# SP_1069, ABC transporter substrate-binding protein, Streptococcus pneumoniae

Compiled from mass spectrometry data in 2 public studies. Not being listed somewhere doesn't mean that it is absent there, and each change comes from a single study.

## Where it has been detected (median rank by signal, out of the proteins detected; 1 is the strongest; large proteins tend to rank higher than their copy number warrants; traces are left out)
  cultured cells: #450 of 1100 (2 studies, 400 to 510)

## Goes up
  in vivo-mimicking metal medium (IVM-CDM) vs standard CDM [Streptococcus pneumoniae strain BHN100 cultured to exponential phase]: 1.6-fold (n=3)
  in vivo-mimicking metal medium (IVM-CDM) vs standard CDM [Streptococcus pneumoniae strain BHN418 cultured to exponential phase]: 1.7-fold (n=3)